# Plasmodium falciparum Uncharacterized protein (PF3D7_1227700) [Q8I5E1]

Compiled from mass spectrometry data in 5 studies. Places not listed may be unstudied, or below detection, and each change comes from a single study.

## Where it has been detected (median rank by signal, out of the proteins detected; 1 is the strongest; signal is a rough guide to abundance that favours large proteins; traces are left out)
* gametocytes  #750 of 4300 (1 study)
* cultured cells  #840 of 3800 (2 studies, 600 to 1100)
* cultured cells (Plasmodium falciparum with Homo sapiens)  #760 of 2500 (1 study)
* asexual blood stage (Plasmodium falciparum with Homo sapiens)  #3000 of 5900 (1 study)

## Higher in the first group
* GID1 knockout vs wild type — Plasmodium falciparum parasites in cultured human red blood cells, whole cell lysate — 1.9-fold (n=5)
* GID2 knockout vs wild type — Plasmodium falciparum parasites in cultured human red blood cells, whole cell lysate — 2.7-fold (n=5)

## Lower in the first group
* GD1 knockout vs wild type, day 5 — Plasmodium falciparum gametocytes in cultured human red blood cells — 1.5-fold (n=5)

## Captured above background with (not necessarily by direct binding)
* PhIL1-BirA-GFP with biotin vs wild-type 3D7 with biotin — streptavidin pull-downs from Plasmodium falciparum PfPhIL1-BirA-GFP blood-stage parasites vs streptavidin pull-downs from Plasmodium falciparum 3D7 blood-stage parasites — 8.3-fold (n=2)
* PhIL1-BirA-GFP with biotin vs wild-type 3D7 with biotin — streptavidin pull-downs from Plasmodium falciparum PfPhIL1-BirA-GFP blood-stage parasites, biotinylated peptide eluate vs streptavidin pull-downs from Plasmodium falciparum 3D7 blood-stage parasites, biotinylated peptide eluate — 6.6-fold (n=2)